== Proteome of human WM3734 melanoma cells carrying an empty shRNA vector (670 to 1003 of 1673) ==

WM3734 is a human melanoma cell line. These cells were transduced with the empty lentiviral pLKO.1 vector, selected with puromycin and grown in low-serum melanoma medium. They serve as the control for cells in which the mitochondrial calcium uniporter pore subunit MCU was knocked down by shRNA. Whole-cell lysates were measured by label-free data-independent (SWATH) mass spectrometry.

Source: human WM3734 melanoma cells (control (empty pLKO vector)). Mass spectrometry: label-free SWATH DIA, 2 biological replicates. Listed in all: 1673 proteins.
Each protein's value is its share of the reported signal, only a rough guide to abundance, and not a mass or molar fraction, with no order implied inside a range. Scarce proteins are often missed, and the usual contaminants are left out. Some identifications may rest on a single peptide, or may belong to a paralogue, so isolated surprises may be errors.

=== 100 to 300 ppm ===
Lysophosphatidylserine lipase ABHD12 (ABHD12); Long-chain-fatty-acid--CoA ligase 1 (ACSL1); Alpha-centractin (ACTR1A); Acylglycerol kinase, mitochondrial (AGK); Alkyldihydroxyacetonephosphate synthase, peroxisomal (AGPS); Apoptosis-inducing factor 1, mitochondrial (AIFM1); Adenylate kinase isoenzyme 1 (AK1); Adenylate kinase 4, mitochondrial (AK4); Aflatoxin B1 aldehyde reductase member 2 (AKR7A2); Delta-1-pyrroline-5-carboxylate synthase (ALDH18A1); Aldehyde dehydrogenase X, mitochondrial (ALDH1B1); 4-trimethylaminobutyraldehyde dehydrogenase (ALDH9A1); Mineralization regulator ANKH (ANKH); AP-1 complex subunit mu-1 (AP1M1); AP-3 complex subunit beta-1 (AP3B1); AP-3 complex subunit delta-1 (AP3D1); DNA-(apurinic or apyrimidinic site) lyase (EC 4.2.99.18) (APEX1); Rho GDP-dissociation inhibitor 1 (ARHGDIA); ADP-ribosylation factor-like protein 1 (ARL1); Actin-related protein 2/3 complex subunit 1B (ARPC1B); Actin-related protein 2/3 complex subunit 5-like protein (ARPC5L); Acid ceramidase (ASAH1); ATPase family AAA domain-containing protein 3A (ATAD3A); Atlastin-3 (ATL3); Sodium/potassium-transporting ATPase subunit beta-1 (ATP1B1); ATP synthase subunit epsilon-like protein, mitochondrial (ATP5F1EP2); V-type proton ATPase subunit D (ATP6V1D); Galactosylgalactosylxylosylprotein 3-beta-glucuronosyltransferase (EC 2.4.1.135) (B3GAT3).
B-cell receptor-associated protein 31 (BCAP31); 3'(2'),5'-bisphosphate nucleotidase 1 (BPNT1); eIF5-mimic protein 2 (BZW1); Calcium-binding protein 39 (CAB39); Caldesmon (CALD1); Calpain-1 catalytic subunit (CAPN1); F-actin-capping protein subunit alpha-2 (CAPZA2); Cysteine--tRNA ligase, cytoplasmic (cDNA FLJ59563, highly similar to Cysteinyl-tRNA synthetase) (CARS); Catalase (CAT); Cell cycle and apoptosis regulator protein 2 (CCAR2); Fe-S cluster assembly protein DRE2 (CIAPIN1); CDGSH iron-sulfur domain-containing protein 2 (CISD2); Collagen alpha-2(IV) chain (COL4A2); Catechol O-methyltransferase (COMT); Coatomer subunit epsilon (COPE); COP9 constitutive photomorphogenic-like protein subunit 4 isoform 2 (COP9 signalosome complex subunit 4) (COPS4); Cytochrome c oxidase subunit 6C (COX6C); Cleavage and polyadenylation specificity factor subunit 6 (CPSF6); Catenin alpha-1 (CTNNA1); Catenin beta-1 (cDNA FLJ57878, highly similar to Beta-catenin) (CTNNB1); CTP synthase 1 (CTPS1); Carboxypeptidase (EC 3.4.16.-) (CTSA); Cullin-1 (CUL1); NADH-cytochrome b5 reductase 1 (CYB5R1); Cytoplasmic FMR1-interacting protein 1 (CYFIP1); Acyl-CoA-binding protein (DBI); Drebrin-like protein (DBNL); L-xylulose reductase (DCXR).
ATP-dependent RNA helicase DDX19A (DDX19A); Probable ATP-dependent RNA helicase DDX6 (DDX6); 2,4-dienoyl-CoA reductase [(3E)-enoyl-CoA-producing], mitochondrial (DECR1); Dehydrogenase/reductase SDR family member 11 (DHRS11); Protein diaphanous homolog 1 (DIAPH1); DnaJ homolog subfamily A member 1 (DNAJA1); DnaJ homolog subfamily B member 1 (DNAJB1); DnaJ homolog subfamily C member 8 (DNAJC8); Deoxyribonuclease-2-alpha (DNASE2); Dihydropyrimidinase-related protein 3 (DPYSL3); Dr1-associated corepressor (DRAP1); Developmentally-regulated GTP-binding protein 1 (DRG1); Endothelial differentiation-related factor 1 (EDF1); Elongation factor 1-beta (EEF1B2); Eukaryotic translation elongation factor 1 epsilon-1 (EEF1E1); 116 kDa U5 small nuclear ribonucleoprotein component (EFTUD2); EH domain-containing protein 1 (EH-domain containing 1, isoform CRA_a) (EHD1); EH domain-containing protein 2 (EHD2); Eukaryotic translation initiation factor 3 subunit B (EIF3B); Eukaryotic translation initiation factor 3 subunit G (EIF3G); Eukaryotic translation initiation factor 3 subunit J (EIF3J); Eukaryotic translation initiation factor 3 subunit K (EIF3K); Eukaryotic translation initiation factor 3 subunit L (EIF3L); Eukaryotic translation initiation factor 3 subunit M (EIF3M); Eukaryotic initiation factor 4A-II (EIF4A2); Eukaryotic translation initiation factor 4E (EIF4E); Eukaryotic translation initiation factor 4H (EIF4H); Eukaryotic translation initiation factor 5 (EIF5).
Eukaryotic translation initiation factor 5B (EIF5B); Elongin-B (Transcription elongation factor B (SIII), polypeptide 2 (18kDa, elongin B), isoform CRA_b) (ELOB); ER membrane protein complex subunit 7 (EMC7); Gamma-enolase (ENO2); Band 4.1-like protein 2 (EPB41L2); Bifunctional glutamate/proline--tRNA ligase (EPRS1); Endoplasmic reticulum-Golgi intermediate compartment protein 1 (ERGIC1); Erlin-2 (ERLIN2); Endoplasmic reticulum resident protein 44 (ERP44); RNA-binding protein EWS (EWSR1); Ezrin (EZR); FAS-associated factor 2 (FAF2); Protein FAM98A (FAM98A); Phenylalanine--tRNA ligase alpha subunit (FARSA); Flap endonuclease 1 (FEN1); Fumarate hydratase, mitochondrial (FH); Mitochondrial fission 1 protein (FIS1); Peptidyl-prolyl cis-trans isomerase FKBP1A (FKBP1A); Peptidyl-prolyl cis-trans isomerase FKBP2 (FKBP2); Peptidyl-prolyl cis-trans isomerase FKBP9 (FKBP9); Protein flightless-1 homolog (FLII); Ras GTPase-activating protein-binding protein 1 (G3BP1); Galactokinase (GALK1); Polypeptide N-acetylgalactosaminyltransferase 2 (GALNT2); Glucosylceramidase (EC 3.2.1.45) (GBA); Stalled ribosome sensor GCN1 (GCN1); Rab GDP dissociation inhibitor alpha (GDI1); PDZ domain-containing protein GIPC1 (GIPC1).
Beta-galactosidase (GLB1); Glyoxalase domain-containing protein 4 (GLOD4); Glia maturation factor gamma (GMFG); Mannose-1-phosphate guanylyltransferase catalytic subunit beta (GMPPB); Guanine nucleotide-binding protein G(i) subunit alpha-2 (GNAI2); Glucosamine-6-phosphate deaminase 1 (GNPDA1); COP9 signalosome complex subunit 1 (G protein pathway suppressor 1, isoform CRA_b) (GPS1); Glutathione peroxidase (GPX4); Growth factor receptor-bound protein 2 (GRB2); Eukaryotic peptide chain release factor GTP-binding subunit ERF3A (GSPT1); Glutathione reductase, mitochondrial (GSR); Glutathione S-transferase Mu 3 (GSTM3); Histone H1.2 (H1-2); Hepatoma-derived growth factor (HDGF); Haloacid dehalogenase-like hydrolase domain-containing 5 (HDHD5); Signal peptide peptidase (HM13); Heterogeneous nuclear ribonucleoprotein A0 (HNRNPA0); Heterogeneous nuclear ribonucleoprotein A/B (HNRNPAB); cDNA FLJ56481, highly similar to Heterogeneous nuclear ribonucleoprotein U-like protein 1 (HNRNPUL1); Very-long-chain 3-oxoacyl-CoA reductase (HSD17B12); vitamin-K-epoxide reductase (warfarin-sensitive) (I3L3B4); Insulin-degrading enzyme (IDE); Insulin-like growth factor 2 mRNA-binding protein 3 (IGF2BP3); Immunoglobulin superfamily member 8 (IGSF8); MICOS complex subunit MIC60 (Mitofilin) (IMMT); Importin-4 (IPO4); Importin-9 (IPO9); Inositol-3-phosphate synthase 1 (ISYNA1).
Integrin alpha-6 (ITGA6); Lysine--tRNA ligase (KARS1); KH domain-containing, RNA-binding, signal transduction-associated protein 1 (KHDRBS1); Kinesin light chain 1 (KLC1); Importin subunit alpha-3 (KPNA4); Importin subunit alpha-7 (KPNA6); Lysosome-associated membrane glycoprotein 2 (LAMP2); Probable leucine--tRNA ligase, mitochondrial (LARS2); Lon protease homolog, mitochondrial (EC 3.4.21.53) (Lon protease-like protein) (LONP) (Mitochondrial ATP-dependent protease Lon) (Serine protease 15) (LONP1); Protein LRATD2 (LRATD2); Leukotriene A-4 hydrolase (LTA4H); Dual specificity mitogen-activated protein kinase kinase 2 (MAP2K2); Microtubule-associated protein RP/EB family member 1 (MAPRE1); Methionine--tRNA ligase, cytoplasmic (MARS1); DNA helicase (EC 3.6.4.12) (MCM5); DNA replication licensing factor MCM6 (MCM6); Melanotransferrin (MELTF); LRP chaperone MESD (MESD); Microsomal glutathione S-transferase 3 (MGST3); 3-mercaptopyruvate sulfurtransferase (MPST); 28S ribosomal protein S23, mitochondrial (MRPS23); 28S ribosomal protein S34, mitochondrial (MRPS34); Protein LYRIC (MTDH); Myeloid-associated differentiation marker (MYADM); Myoferlin (MYOF); N-acetyl-D-glucosamine kinase (NAGK); N-acetylneuraminate-9-phosphate synthase (NANS); NADH dehydrogenase [ubiquinone] 1 beta subcomplex subunit 10 (NDUFB10).
NADH dehydrogenase [ubiquinone] iron-sulfur protein 2, mitochondrial (NDUFS2); NADH dehydrogenase [ubiquinone] iron-sulfur protein 3, mitochondrial (NDUFS3); Nestin (NES); Protein NipSnap homolog 2 (NIPSNAP2); Glycylpeptide N-tetradecanoyltransferase 1 (NMT1); NAD(P) transhydrogenase, mitochondrial (NNT); Nuclear receptor-binding protein (NRBP1); Sterol-4-alpha-carboxylate 3-dehydrogenase, decarboxylating (NSDHL); Cancer-related nucleoside-triphosphatase (Chromosome 1 open reading frame 57, isoform CRA_a) (NTPCR); Nucleobindin-2 (NUCB2); Cleavage and polyadenylation specificity factor subunit 5 (NUDT21); Diphosphoinositol polyphosphate phosphohydrolase 2 (NUDT4); 2-oxoglutarate dehydrogenase, mitochondrial (OGDH); Succinyl-CoA:3-ketoacid coenzyme A transferase 1, mitochondrial (OXCT1); Serine/threonine-protein kinase OSR1 (OXSR1); Prolyl 3-hydroxylase 3 (P3H3); Endoplasmic reticulum protein SC65 (P3H4); Prolyl 4-hydroxylase subunit alpha-2 (P4HA2); Platelet-activating factor acetylhydrolase IB subunit alpha1 (PAFAH1B3); Lymphokine-activated killer T-cell-originated protein kinase (PBK); Pyruvate carboxylase, mitochondrial (PC); Choline-phosphate cytidylyltransferase A (PCYT1A); Astrocytic phosphoprotein PEA-15 (PEA15); Phosphoribosylformylglycinamidine synthase (PFAS); ATP-dependent 6-phosphofructokinase, muscle type (PFKM); ATP-dependent 6-phosphofructokinase, platelet type (PFKP); Phosphoacetylglucosamine mutase (PGM3); Membrane-associated progesterone receptor component 1 (PGRMC1).
Membrane-associated progesterone receptor component 2 (PGRMC2); Peptidyl-prolyl cis-trans isomerase (EC 5.2.1.8) (PIN1); Tissue-type plasminogen activator (PLAT); Perilipin-3 (PLIN3); Mitochondrial-processing peptidase subunit alpha (PMPCA); Polyribonucleotide nucleotidyltransferase 1, mitochondrial (PNPT1); Peptidyl-prolyl cis-trans isomerase C (PPIC); Protein phosphatase 1G (PPM1G); Serine/threonine-protein phosphatase PP1-beta catalytic subunit (PPP1CB); Serine/threonine-protein phosphatase (EC 3.1.3.16) (PPP1CC); Serine/threonine-protein phosphatase 2A 55 kDa regulatory subunit B alpha isoform (PPP2R2A); Protein arginine N-methyltransferase 5 (PRMT5); Proteasome subunit alpha type (EC 3.4.25.1) (PSMA2); 26S proteasome regulatory subunit 6A (PSMC3); 26S proteasome non-ATPase regulatory subunit 3 (PSMD3); 26S proteasome non-ATPase regulatory subunit 4 (Proteasome (Prosome, macropain) 26S subunit, non-ATPase, 4, isoform CRA_b) (PSMD4); Small ribosomal subunit protein mS39 (PTCD3); Prostaglandin E synthase 2 (PTGES2); Serine/threonine-protein phosphatase 2A activator (EC 5.2.1.8) (Phosphotyrosyl phosphatase activator) (PTPA); Poly(U)-binding-splicing factor PUF60 (PUF60); Ras-related protein Rab-14 (RAB14); Ras-related protein Rab-18 (RAB18); Ras-related protein Rab-6A (RAB6A); Radixin (RDX); Oligoribonuclease, mitochondrial (REXO2); Replication factor C subunit 4 (RFC4); 60S ribosomal protein L18a (RPL18A); Large ribosomal subunit protein uL14 (RPL23).
60S ribosomal protein L23a (RPL23A); 60S ribosomal protein L32 (RPL32); Putative ribosomal protein eL39-like 5 (RPL39P5); Dolichyl-diphosphooligosaccharide--protein glycosyltransferase subunit 2 (RPN2); Small ribosomal subunit protein eS17 (RPS17); 40S ribosomal protein S21 (RPS21); 40S ribosomal protein S24 (RPS24); Ribosomal protein S6 kinase alpha-3 (RPS6KA3); Ras-related protein R-Ras (RRAS); RNA transcription, translation and transport factor protein (RTRAF); Serine--tRNA ligase, cytoplasmic (SARS); Retinoid-inducible serine carboxypeptidase (SCPEP1); Succinate dehydrogenase [ubiquinone] iron-sulfur subunit, mitochondrial (SDHB); Protein SEC13 homolog (SEC13); Septin 11, isoform CRA_b (Septin-11) (SEPTIN11); Splicing factor 3A subunit 1 (SF3A1); Sideroflexin-1 (SFXN1); Adapter SH3BGRL (SH3BGRL); Endophilin-A2 (SH3GL1); Serine hydroxymethyltransferase, cytosolic (SHMT1); Sigma non-opioid intracellular receptor 1 (SIGMAR1); Amino acid transporter (SLC1A5); Adenosine 3'-phospho 5'-phosphosulfate transporter 1 (SLC35B2); SRA stem-loop-interacting RNA-binding protein, mitochondrial (SLIRP); Alpha-synuclein (SNCA); U1 small nuclear ribonucleoprotein A (SNRPA); U2 small nuclear ribonucleoprotein A' (SNRPA1); Sorting nexin-2 (SNX2).
Sorbitol dehydrogenase (SORD); Signal recognition particle 54 kDa protein (SRP54); Signal recognition particle subunit SRP72 (SRP72); Signal recognition particle receptor subunit beta (SRPRB); Serine/arginine-rich-splicing factor 7 (SRSF7); Translocon-associated protein subunit delta (SSR4); Signal transducer and activator of transcription (STAT1); Double-stranded RNA-binding protein Staufen homolog 1 (STAU1); Succinate--CoA ligase [ADP-forming] subunit beta, mitochondrial (SUCLA2); Protein SGT1 homolog (SUGT1); Inactive C-alpha-formylglycine-generating enzyme 2 (SUMF2); FACT complex subunit SPT16 (SUPT16H); Testin (TES); Nucleolysin TIAR (TIAL1); TIP41-like protein (TIPRL); Protein TMED7-TICAM2 (TMED7-TICAM2); Tenascin (TNC); Tensin-3 (TNS3); Mitochondrial import receptor subunit TOM34 (TOMM34); Mitochondrial import receptor subunit TOM70 (TOMM70); Tropomyosin beta chain (TPM2); Thiopurine S-methyltransferase (TPMT); Heat shock protein 75 kDa, mitochondrial (TRAP1); Translin (TSN); Tetratricopeptide repeat protein 1 (TTC1); Tubulin--tyrosine ligase-like protein 12 (TTLL12); Tubulin gamma-1 chain (TUBG1); Thioredoxin domain-containing protein 17 (TXNDC17).
UDP-N-acetylhexosamine pyrophosphorylase (UAP1); SUMO-activating enzyme subunit 2 (UBA2); NEDD8-activating enzyme E1 catalytic subunit (UBA3); Ubiquitin-conjugating enzyme E2 D3 (UBE2D3); SUMO-conjugating enzyme UBC9 (UBE2I); Ubiquitin-conjugating enzyme E2 L3 (UBE2L3); NEDD8-conjugating enzyme Ubc12 (UBE2M); Ubiquitin-protein ligase E3C (UBE3C); E3 ubiquitin-protein ligase UBR4 (UBR4); Ubiquitin recognition factor in ER-associated degradation protein 1 (UFD1); UDP-glucose:glycoprotein glucosyltransferase 1 (UGGT1); Uridine 5'-monophosphate synthase (UMPS); Cytochrome b-c1 complex subunit 2, mitochondrial (UQCRC2); Ubiquitin carboxyl-terminal hydrolase 14 (USP14); Vasodilator-stimulated phosphoprotein (VASP); Synaptic vesicle membrane protein VAT-1 homolog-like (VAT1L); Vacuolar protein sorting-associated protein 29 (Vesicle protein sorting 29) (VPS29); Y-box-binding protein 1 (YBX1).

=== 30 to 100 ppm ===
Adenylosuccinate synthetase isozyme 2 (ADSS2); Aminoacyl tRNA synthase complex-interacting multifunctional protein 2 (AIMP2); Apoptosis inhibitor 5 (API5); ATP5MF-PTCD1 readthrough (ATP5MF-PTCD1); Apoptosis regulator BAX (BAX); Cyclin-dependent kinase 5 (CDK5); Cytochrome b5 type B (CYB5B); CYFIP-related Rac1 interactor B (CYRIB); Enoyl-CoA hydratase, mitochondrial (ECHS1); Extended synaptotagmin-2 (ESYT2); G-rich sequence factor 1 (GRSF1); Glycogen synthase kinase-3 beta (GSK3B); Isoleucine--tRNA ligase, mitochondrial (IARS2); Low-density lipoprotein receptor (LDLR); NADP-dependent malic enzyme (ME1); Matrix metalloproteinase-14 (MMP14); Mannose-P-dolichol utilization defect 1 protein (MPDU1); Large ribosomal subunit protein mL38 (MRPL38); Nucleoside diphosphate kinase (EC 2.7.4.6) (NME4); Nuclear protein localization protein 4 homolog (NPLOC4); Nuclear pore complex protein Nup50 (NUP50); Profilin (PFN2); GPI-anchor transamidase component PIGS (PIGS); Phosphomannomutase (EC 5.4.2.8) (PMM2); POTE ankyrin domain family member J (POTEJ); Liprin-beta-1 (PPFIBP1); 26S proteasome regulatory subunit 8 (PSMC5); Regulator of microtubule dynamics protein 1 (RMDN1).
Sterol carrier protein 2 (SCP2); Septin-2 (SEPTIN2); Spermine synthase (SMS); Sorting nexin (SNX6); Ubiquitin-conjugating enzyme E2 T (UBE2T); Regulator of nonsense transcripts 1 (UPF1); Uridine phosphorylase 1 (UPP1); Vacuolar protein-sorting-associated protein 25 (VPS25).